Title: BT_0525 (Outer membrane protein), Bacteroides thetaiotaomicron [Q8AAE0]

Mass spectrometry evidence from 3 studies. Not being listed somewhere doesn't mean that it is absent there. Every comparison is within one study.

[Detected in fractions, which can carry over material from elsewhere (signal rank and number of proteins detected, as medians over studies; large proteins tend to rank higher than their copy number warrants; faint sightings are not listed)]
  cultured cells, outer membrane vesicles; no. 210 of 760 (1 study)

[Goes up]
  whole cells of Bacteroides thetaiotaomicron VPI-5482 | rokA (glucokinase) deletion vs wild type | quantified only in Δglk (n=5)
  whole cells of Bacteroides thetaiotaomicron VPI-5482 | ppGpp0 in rokA deletion vs rokA deletion alone | 1.8x (n=5)
  whole cells of Bacteroides thetaiotaomicron VPI-5482 | rokA deletion in ppGpp0 background vs ppGpp0 alone | quantified only in Δglk ppGpp0 (n=6)

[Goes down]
  total membrane fraction of Bacteroides thetaiotaomicron VPI-5482 cultured anaerobically in rich medium | bamH deletion vs wild type | 3x (n=3)